Arabidopsis thaliana CP33 – RNA-binding protein CP33, chloroplastic

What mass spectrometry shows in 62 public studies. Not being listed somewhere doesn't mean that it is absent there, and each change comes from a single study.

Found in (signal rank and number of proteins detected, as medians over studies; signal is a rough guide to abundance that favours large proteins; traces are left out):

• whole plant	rank 290 of 4800 (4 studies, 130 to 480)
• rosette	rank 290 of 3100 (4 studies, 120 to 470)
• shoot	rank 340 of 4100 (6 studies, 190 to 640)
• seedling	rank 420 of 4000 (19 studies, middle half 300 to 710)
• leaf epidermis	rank 450 of 3700 (1 study)
• leaf	rank 380 of 2100 (15 studies, middle half 240 to 540)
• seedling (Arabidopsis thaliana with Actinacidiphila bryophytorum)	rank 530 of 2400 (1 study)
• leaf epidermis (Arabidopsis thaliana with Fusarium graminearum)	rank 660 of 3600 (1 study)
• seedling (Arabidopsis thaliana with Actinacidiphila cocklensis)	rank 540 of 2400 (1 study)
• mature pollen	rank 1200 of 3700 (1 study)
• cell suspension culture	rank 2400 of 4800 (1 study)
• seed	rank 3200 of 4600 (2 studies, 930 to 5400)

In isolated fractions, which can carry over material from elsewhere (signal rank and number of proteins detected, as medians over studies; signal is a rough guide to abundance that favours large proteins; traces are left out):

• seedling, heat-stable proteome	rank 48 of 650 (1 study)
• germinating seed, heat-stable proteome	rank 140 of 490 (1 study)
• leaf, chloroplasts	rank 280 of 1400 (1 study)
• leaf, cell wall	rank 390 of 2300 (1 study)
• cotyledon, soluble fraction	rank 520 of 1800 (1 study)
• chloroplasts	rank 910 of 3700 (1 study)

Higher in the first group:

• 48 h vs 26 h after imbibition — seeds of Arabidopsis thaliana Col-0 — 7.5× (n=3)
• 72 h vs 48 h after imbibition — seeds of Arabidopsis thaliana Col-0 — 2× (n=3)
• imbibed (48 h) vs after-ripened seeds, monosomal fraction — seeds of Arabidopsis thaliana accession Cvi-0 — 3.8× (n=3)
• 24 h white light vs 0 h (etiolated) — whole seedlings of Arabidopsis thaliana Col-0 grown 3 days in the dark — 2.3× (n=3)
• 48 h white light vs 0 h (etiolated) — whole seedlings of Arabidopsis thaliana Col-0 grown 3 days in the dark — 3.5× (n=3)
• 72 h white light vs 0 h (etiolated) — whole seedlings of Arabidopsis thaliana Col-0 grown 3 days in the dark — 4.1× (n=3)
• 96 h white light vs 0 h (etiolated) — whole seedlings of Arabidopsis thaliana Col-0 grown 3 days in the dark — 4.5× (n=3)
• 48 h phosphate resupply vs continued phosphate starvation — shoots of Arabidopsis thaliana seedlings — 2× (n=4)
• light-grown vs dark-grown — Arabidopsis thaliana cell suspension cultures — 2× (n=4)

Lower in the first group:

• iron deficiency vs control — rosette leaves of hydroponically grown Arabidopsis thaliana Col-0 plants — 1.5× (n=4)
• simultaneous copper and iron deficiency vs control — rosette leaves of hydroponically grown Arabidopsis thaliana Col-0 plants — 1.5× (n=4)
• pNHP2 line vs wild type — leaves of 28-day-old Arabidopsis thaliana plants — 1.5× (n=3)
• heat stress (42 °C, 2 h) vs untreated — leaves of 4-week-old Arabidopsis thaliana Col-0 plants — 3.2× (n=3)
• heat stress (42 °C, 2 h) vs untreated — leaves of 4-week-old Arabidopsis thaliana atg8a mutant plants complemented with pATG8:ATG8a(S) — 2.4× (n=2)
• gnat7 knockout vs wild type — rosette leaves of 7-week-old Arabidopsis thaliana Col-0 plants grown in short days — 1.7× (n=4)
• cold acclimation vs non-acclimated — apoplastic cell wall-associated proteins extracted with CaCl2 from rosettes of Arabidopsis thaliana accession Col-0 — 1.9× (n=4)
• Cvi-0 vs Col-0, imbibed seeds, monosomal fraction — seeds of Arabidopsis thaliana accession Cvi-0 vs seeds of Arabidopsis thaliana accession Col-0 — 2.3× (n=3)
• 150 mM NaCl for 2 days vs untreated, in Col-0 — seedlings of Arabidopsis thaliana Col-0 — 4.9× (n=3)
• lincomycin vs untreated, in Col-0 — 6-day-old Arabidopsis thaliana Col-0 seedlings — 3.1× (n=3)
• lincomycin vs untreated, in gun1-102 mutant — 6-day-old Arabidopsis thaliana gun1-102 mutant seedlings — 2.9× (n=3)
• carbon starvation vs control with carbon — Arabidopsis thaliana Col-0 plants — 1.9× (n=4)
• nitrogen starvation vs control with nitrogen — Arabidopsis thaliana Col-0 plants — 5.7× (n=4)
• carbon starvation vs control with carbon, in atg5 knockout — Arabidopsis thaliana plants — 2.5× (n=4)
• nitrogen starvation vs control with nitrogen, in atg5 knockout — Arabidopsis thaliana plants — 4.3× (n=4); this study has 4 more such comparisons

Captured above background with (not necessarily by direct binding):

• UV crosslinked vs non-crosslinked oligo(dT) capture — oligo(dT) RNA interactome capture pull-downs from leaves of mature Arabidopsis thaliana Col-0 plants — 150× (n=4)
• AtGRP7 RNA-bait pull-down vs empty beads — pull-downs with beads from nucleoplasmic protein extract of Arabidopsis thaliana — 7.2× (n=4)
• pri-miR159a stem-loop RNA pull-down vs empty beads — streptavidin bead pull-downs of nucleoplasmic extracts from aerial parts of 14-day-old Arabidopsis thaliana Col-0 plants — 21× (n=4)